Title: Sus scrofa E3 ubiquitin-protein ligase RING1 (RING1)

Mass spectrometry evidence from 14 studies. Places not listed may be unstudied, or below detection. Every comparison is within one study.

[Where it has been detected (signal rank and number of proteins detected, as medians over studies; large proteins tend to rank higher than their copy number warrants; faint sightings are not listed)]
• granulosa cells [#1700 of 3700 (2 studies, 1500 to 2000)]
• peripheral blood mononuclear cells [#1800 of 2800 (1 study)]
• pancreas [#3000 of 6500 (2 studies, 2300 to 3700)]
• cecum [#2200 of 3500 (1 study)]
• lung [#3000 of 6100 (1 study)]
• left ventricle [#2900 of 5000 (1 study)]
• longissimus dorsi muscle [#3000 of 5100 (1 study)]
• right ventricle [#3000 of 5000 (1 study)]
• right atrium [#3200 of 5200 (1 study)]
• lung [#3100 of 4600 (1 study)]
• pancreatic ductal organoids [#4200 of 8300 (1 study)]
• left atrium [#3400 of 5200 (1 study)]
• anterior pituitary cells [#3800 of 6400 (1 study)]
• endometrium [#3600 of 5100 (1 study)]
• liver [#3800 of 5600 (1 study)]

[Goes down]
• longissimus dorsi muscle of large-body Lijiang pigs; 6 months vs 0 months old, large-body Lijiang pigs: 2.2x (n=3)
• longissimus dorsi muscle of small-body Lijiang pigs; 6 months vs 0 months old, small-body Lijiang pigs: 2.5x (n=3)